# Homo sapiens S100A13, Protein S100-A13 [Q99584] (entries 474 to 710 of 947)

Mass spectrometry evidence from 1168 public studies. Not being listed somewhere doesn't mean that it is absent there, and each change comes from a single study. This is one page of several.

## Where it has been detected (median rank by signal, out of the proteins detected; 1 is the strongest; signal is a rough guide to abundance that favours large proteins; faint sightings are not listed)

- trophoblast stem cells; #1700 of 5200 (2 studies, 620 to 2800)
- HCT-15 cells; #1800 of 5900 (2 studies, 280 to 3300)
- neural stem cells; #2100 of 8400 (2 studies, 1400 to 2900)
- hepatocyte spheroids; #1300 of 3200 (3 studies, 1100 to 1900)
- OE33 cells; #1600 of 4600 (2 studies, 1500 to 1700)
- pelvis; #1800 of 5400 (1 study)
- SiHa cells; #900 of 1400 (1 study)
- LUHMES cells; #1600 of 4700 (2 studies, 1500 to 1700)
- melanoma; #2000 of 7300 (3 studies, 1300 to 2800)
- embryonic stem cells; #2000 of 7200 (5 studies, 360 to 4200)
- enteroids; #1900 of 6300 (1 study)
- cerebral organoids; #1900 of 6100 (7 studies, 530 to 3800)
- NUGC-4 cells; #1200 of 2300 (1 study)
- MO3.13 cells; #1100 of 2000 (1 study)
- lung adenocarcinoma cells; #2100 of 7100 (2 studies, 550 to 3600)
- pancreatic neuroendocrine neoplasm; #2000 of 7000 (1 study)
- HSC-6 cells; #1400 of 3200 (1 study)
- giant cell tumor of bone cells; #2100 of 7000 (1 study)
- A549 cells (Homo sapiens with Simian adenovirus Y25 with Severe acute respiratory syndrome coronavirus 2); #2000 of 6400 (1 study)
- SU.86.86 cells; #2200 of 7900 (1 study)
- appendix; #1100 of 2000 (1 study)
- HepaRG cells; #1200 of 2300 (2 studies, 920 to 1500)
- embryoid bodies; #2100 of 7200 (1 study)
- BT12 cells; #1200 of 2400 (1 study)
- HPDE cells; #1300 of 2500 (1 study)
- WM-266-4 cells; #1200 of 2500 (1 study)
- colon mucosa; #1500 of 3700 (4 studies, 1200 to 2200)
- induced pluripotent stem cells; #2200 of 7700 (15 studies, middle half 1800 to 3200)
- SCC-25 cells; #1400 of 3300 (1 study)
- craniopharyngioma; #1500 of 3600 (1 study)
- honeycomb cyst airway; #1500 of 3500 (1 study)
- organotypic epidermis; #2100 of 6700 (1 study)
- type 1 skeletal muscle fibers; #1100 of 1900 (1 study)
- K562 cells; #2000 of 6000 (18 studies, middle half 1400 to 2300)
- SK-HEP-1 cells; #1600 of 3600 (1 study)
- iPSC-derived cardioids; #1700 of 4600 (1 study)
- adrenal gland; #2100 of 6300 (3 studies, 810 to 3100)
- intestinal epithelial cell monolayers; #1900 of 5500 (1 study)
- SET-2 cells; #2000 of 5900 (1 study)
- iris; #1400 of 2800 (1 study)
- breast cell lines; #1300 of 2300 (1 study)
- HAP1 cells; #2200 of 7100 (10 studies, middle half 1600 to 3100)
- H9 embryonic stem cells; #1800 of 4600 (1 study)
- thoracic aorta; #2200 of 6800 (1 study)
- 3D bone model; #1500 of 3300 (1 study)
- KYSE-270 cells; #2400 of 8300 (1 study)
- MDA-MB-231-LM2 cells; #2000 of 5600 (1 study)
- placenta barrier model; #2200 of 7000 (1 study)
- kidney; #1500 of 3000 (7 studies, 850 to 2000)
- anus; #1400 of 2600 (1 study)
- A549-hACE2 cells; #2200 of 6700 (1 study)
- LN-229 cells; #1200 of 2000 (2 studies, 560 to 1800)
- A549 cells (Homo sapiens with Human adenovirus C serotype 5); #2000 of 5600 (1 study)
- cultured cancer cells; #2500 of 8300 (1 study)
- tumor; #2200 of 6200 (1 study)
- HFFF-TERT fibroblasts (Homo sapiens with Human betaherpesvirus 5); #2300 of 7000 (2 studies, 1600 to 3000)
- GP2d cells; #2200 of 6200 (1 study)
- colon goblet cells; #2300 of 6800 (1 study)
- induced neurons; #2300 of 6700 (4 studies, 1300 to 3200)
- iPS cells; #1700 of 3800 (4 studies, 1000 to 2400)
- LP-1 cells; #2500 of 8100 (1 study)
- VL-17A cells; #2200 of 6100 (1 study)
- iPSC-derived astrocytes; #2300 of 6800 (4 studies, 660 to 4100)
- dentate gyrus; #1900 of 4900 (1 study)
- perirhinal cortex; #2000 of 4900 (1 study)
- iPSC-derived macrophages; #2400 of 7200 (2 studies, 1700 to 3000)
- OECM-1 cells; #2300 of 6700 (1 study)
- liver; #1900 of 4800 (17 studies, middle half 1800 to 2200)
- testis; #1700 of 3900 (2 studies, 1300 to 2200)
- ABC-1 cells; #1600 of 3300 (1 study)
- UM-UC-3 cells; #2000 of 5200 (1 study)
- differentiated neurons; #1600 of 3200 (1 study)
- A549-hACE2 cells (Homo sapiens with Severe acute respiratory syndrome coronavirus 2); #2300 of 6700 (1 study)
- air-liquid interface bronchial epithelial cultures (Homo sapiens with Rhinovirus C); #1300 of 1900 (1 study)
- SNU-423 cells; #2300 of 6600 (1 study)
- MKN45 cells; #1400 of 2400 (1 study)
- esophageal epithelium; #1400 of 2500 (1 study)
- parietal cortex; #1700 of 3700 (1 study)
- SU-DIPGXIII cells; #1500 of 2600 (1 study)
- iPSC-derived dopaminergic neurons; #2700 of 8800 (1 study)
- spleen; #1700 of 3200 (1 study)
- epidermis; #1300 of 1900 (1 study)
- fibroblasts (Homo sapiens with Murine respirovirus); #2600 of 7300 (1 study)
- Huh-7 Lunet cells; #1600 of 2700 (1 study)
- HFFF-TERT fibroblasts (Homo sapiens with human cytomegalovirus); #2300 of 5800 (1 study)
- Purkinje cells; #1800 of 3400 (1 study)
- iPSC-derived midbrain progenitor cells; #2500 of 6700 (1 study)
- midbrain organoids; #2400 of 6300 (1 study)
- ECRF24 cells; #1800 of 3300 (1 study)
- sonicate fluid; #1600 of 2700 (1 study)
- urothelial tumor cells; #1900 of 3700 (1 study)
- blastocyst; #2400 of 5800 (1 study)
- cultured breast cell line; #2600 of 6900 (1 study)
- intestinal organoid monolayers (Homo sapiens with microbial community); #2500 of 6300 (1 study)
- prostate; #2200 of 4700 (2 studies, 1500 to 2800)
- iPSC-derived endothelial cells; #2600 of 6700 (1 study)
- jejunal enterocytes; #2500 of 6200 (1 study)
- LS174T cells; #2200 of 4700 (2 studies, 1500 to 3000)
- NUGC cells; #1500 of 2200 (1 study)
- transplanted colon organoids; #2700 of 6700 (1 study)
- cultured adipocytes; #2500 of 6000 (1 study)
- T-REx-293 cells; #2700 of 7100 (2 studies, 2600 to 2800)
- pelvis bone marrow; #2400 of 5500 (1 study)
- N/TERT-1 keratinocytes; #2800 of 6900 (1 study)
- stem cell-derived cerebral organoids; #2500 of 5600 (1 study)
- hepatocytes; #2100 of 3800 (6 studies, 1500 to 2700)
- hippocampal graft (Homo sapiens with Mus musculus); #3000 of 7600 (1 study)
- urine; #1700 of 2400 (2 studies, 1500 to 1800)
- glioblastoma stem cells; #2000 of 3400 (1 study)
- NALM-6 cells; #3100 of 8100 (1 study)
- oral squamous cell carcinoma; #2300 of 4600 (1 study)
- Huh7 cells (Homo sapiens with MERS coronavirus); #2900 of 6900 (1 study)
- H460 cells; #2400 of 4800 (2 studies, 800 to 4000)
- WI-38 cells; #1700 of 2500 (1 study)
- OE19 cells; #2000 of 3200 (1 study)
- double-positive cells; #2700 of 5800 (1 study)
- right ventricle myocardium; #1800 of 2600 (1 study)
- CuFi-5 cells; #2100 of 3700 (1 study)
- JSQ-3 cells; #2100 of 3300 (1 study)
- NCI-H1650 cells; #2100 of 3300 (1 study)
- retinal pigment epithelium; #3100 of 7100 (1 study)
- renal proximal tubular epithelial cells (Homo sapiens with BK polyomavirus); #3200 of 7500 (1 study)
- urothelial tumoroids; #2300 of 3800 (1 study)
- OMM2.3 cells; #2100 of 3300 (1 study)
- SQ20B cells; #2100 of 3200 (1 study)
- CA1 region of hippocampus; #2700 of 5300 (1 study)
- kidney cortex; #2500 of 4600 (2 studies, 1700 to 3300)
- renal proximal tubular epithelial cells; #3300 of 7500 (1 study)
- monocyte-derived mature dendritic cells; #2300 of 3900 (1 study)
- kidney tubulointerstitium; #3100 of 6800 (1 study)
- Burkitt lymphoma tumor; #2700 of 4900 (1 study)
- VCaP cells; #3200 of 7100 (1 study)
- entorhinal cortex; #2700 of 4800 (1 study)
- Hep3B2.1-7 cells; #3200 of 6600 (1 study)
- SW480 and SW620 cells; #2400 of 3700 (1 study)
- vertebra bone marrow; #2900 of 5400 (1 study)
- SK-N-SH cells (Homo sapiens with Severe acute respiratory syndrome coronavirus 2); #2700 of 4600 (1 study)
- H4 neuroglioma cells; #2300 of 3500 (1 study)
- NLF cells; #2400 of 3600 (1 study)
- neurons; #3000 of 5800 (1 study)
- KMS-34 cells; #2700 of 4700 (1 study)
- choroid plexus organoids; #3200 of 6300 (1 study)
- C-28/I2 cells; #2500 of 3800 (1 study)
- monocyte-derived mature dendritic cells (Homo sapiens with Human alphaherpesvirus 1); #2500 of 3900 (1 study)
- rectal cancer; #2600 of 4000 (1 study)
- primary hepatocytes; #3000 of 5400 (2 studies, 2700 to 3300)
- HCCLM3 cells; #3200 of 5800 (1 study)
- monocyte-derived mature dendritic cells (Homo sapiens with Human alphaherpesvirus 2); #2600 of 3900 (1 study)
- temporal cortex; #3100 of 5300 (1 study)
- HepAD38 cells; #2800 of 4400 (1 study)
- metastatic pancreatic ductal adenocarcinoma tumor; #3600 of 7000 (1 study)
- naive pluripotent stem cells; #2800 of 4300 (1 study)
- K029A cells; #3700 of 6600 (1 study)
- JJN-3 cells; #4300 of 8400 (1 study)
- TIG-3 cells; #3900 of 6700 (1 study)
- iPSC-derived microglia; #4000 of 6700 (2 studies, 3600 to 4500)
- HMy2.C1R cells; #4400 of 7700 (1 study)
- medulloblastoma; #4400 of 7700 (2 studies, 4000 to 4700)
- LS1034 cells; #4600 of 7900 (1 study)
- medulloblastoma tumor; #4700 of 8300 (1 study)
- SW1463 cells; #4900 of 8600 (1 study)
- LM2 cells; #4600 of 7400 (1 study)
- Merkel cell carcinoma xenograft tumor (Homo sapiens with Mus musculus); #5800 of 11000 (1 study)
- KBM-7 cells; #4900 of 7500 (1 study)
- urothelial cells (Homo sapiens with BK polyomavirus); #5000 of 7500 (1 study)
- urothelial cells; #5000 of 7500 (1 study)
- OPM-2 cells; #5400 of 8100 (1 study)
- mobilized peripheral blood CD34+ cells; #5800 of 8300 (1 study)
- SH-SY5Y cells; #6000 of 8900 (2 studies, 5600 to 6300)
- NCI-H660 cells; #6400 of 9500 (1 study)
- D283 Med cells; #6600 of 9600 (1 study)

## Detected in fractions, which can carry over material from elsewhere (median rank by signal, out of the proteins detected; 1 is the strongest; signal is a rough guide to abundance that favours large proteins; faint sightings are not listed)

- HUVEC, extracellular vesicles (Homo sapiens with Zika virus); #27 of 660 (1 study)
- hippocampus, lysis buffer extract; #110 of 4300 (1 study)
- substantia nigra, neuromelanin granules; #95 of 1800 (1 study)
- MDA-MB-231 cells, cytosol; #160 of 4200 (1 study)
- engineered vascular tissue, soluble extract; #220 of 8100 (1 study)
- MCF7 cells, cytosol; #83 of 810 (1 study)
- fibroblasts, mitochondria-enriched membranes; #160 of 3100 (1 study)
- hippocampus, RIPA buffer extract; #240 of 4200 (1 study)
- cardiac progenitor cells, extracellular vesicles; #140 of 880 (1 study)
- mesenchymal stromal cells, extracellular vesicles; #220 of 2200 (1 study)
- MCF10A cells, extracellular vesicles; #180 of 1300 (2 studies, 140 to 220)
- ASC52telo cells, extracellular vesicles; #300 of 3700 (1 study)
- myotubes, culture medium; #260 of 2500 (1 study)
- brain microvascular endothelial cells, culture medium; #210 of 1700 (1 study)
- foreskin fibroblasts, cytoplasm; #400 of 5900 (1 study)
- SW480 cells, culture medium; #400 of 5100 (1 study)
- ascites, extracellular vesicles; #320 of 2900 (1 study)
- MCF7 cells, membrane and organelle fraction; #260 of 1800 (1 study)
- brain microvascular endothelial cells, extracellular vesicles; #340 of 2900 (1 study)
- H3255 cells, culture medium; #190 of 840 (1 study)
- MCF7 cells, nucleus; #210 of 980 (1 study)
- iPSC-derived astrocytes, extracellular vesicles; #420 of 3600 (1 study)
- RKO cells, culture medium; #330 of 2200 (1 study)
- cerebral cortex, microvessels; #560 of 6100 (1 study)
- glioma cells, extracellular vesicles; #230 of 980 (1 study)
- iPSC-derived astrocytes, extracellular vesicles (Homo sapiens with JC polyomavirus); #430 of 3600 (1 study)
- umbilical vein endothelial cells, mitochondria (Homo sapiens with Acinetobacter baumannii); #370 of 2600 (1 study)
- IMR-90 cells, soluble fraction; #630 of 7100 (1 study)
- iPSC-derived cardiac fibroblast matrix, decellularized extracellular matrix; #580 of 5700 (1 study)
- BxPC-3 cells, culture medium; #390 of 2600 (1 study)
- iPSC-derived astrocytes, culture medium; #440 of 3100 (1 study)
- pancreatic ductal adenocarcinoma cells, secretome; #440 of 3100 (1 study)
- dental pulp stem cells, culture medium; #390 of 2300 (1 study)
- iPSC-derived cardiomyocytes, culture medium; #330 of 1500 (1 study)
- bone marrow mesenchymal stromal cells, culture medium; #370 of 1900 (1 study)
- MDA-MB-231 cells, extracellular vesicles; #310 of 1300 (2 studies, 110 to 510)
- frontal cortex, aggregate-depleted supernatant; #330 of 1500 (1 study)
- white matter, extracellular vesicles; #500 of 3500 (1 study)
- LS1034 cells, culture medium; #710 of 5700 (1 study)
- pancreatic stellate cells, culture medium; #430 of 2100 (1 study)
- lung, soluble fraction; #450 of 2300 (1 study)
- spinal cord, synaptoneurosomes; #720 of 5500 (1 study)
- amniotic fluid, extracellular vesicles; #510 of 2600 (2 studies, 500 to 510)
- RPE1 cells, chromatin; #670 of 4600 (1 study)
- pancreatic cancer cell lines, culture medium; #640 of 4100 (1 study)
- trophectoderm stem cells, extracellular vesicles; #480 of 2300 (1 study)
- retina, RIPA buffer extract; #720 of 4600 (1 study)
- colorectal cancer cell lines, culture medium; #700 of 4100 (1 study)
- angular gyrus, sarkosyl-insoluble fraction; #720 of 4000 (1 study)
- MIA PaCa-2 cells, soluble fraction; #530 of 2000 (1 study)
- metastatic melanoma tissue, extracellular vesicles; #920 of 6000 (1 study)
- KM12L4a cells, culture medium; #620 of 2700 (1 study)
- MDA-MB-231 cells, culture medium; #600 of 2500 (2 studies, 330 to 870)
- MIA PaCa-2 cells, membranes; #570 of 2300 (1 study)
- HCT116 cells, culture medium; #610 of 2500 (1 study)
- vascular smooth muscle cells, extracellular vesicles; #780 of 3900 (1 study)
- cancer-associated fibroblasts, culture medium; #800 of 4100 (1 study)
- PANC-1 cells, extracellular vesicles; #650 of 2500 (1 study)
- stem cells from human exfoliated deciduous teeth, culture medium; #600 of 2100 (1 study)
- retina, lysis buffer extract; #870 of 4400 (1 study)
- MIA PaCa-2 cells, culture medium; #730 of 2600 (2 studies)
- HEK293 cells, Sarkosyl-soluble fraction; #860 of 3300 (1 study)
- U2OS cells, mitochondrial membranes; #910 of 3600 (1 study)
- brain white matter, myelin; #1000 of 4600 (1 study)
- BEAS-2B cells, cytoplasm; #990 of 3800 (1 study)
- SK-N-AS cells, plasma membrane; #1100 of 4400 (1 study)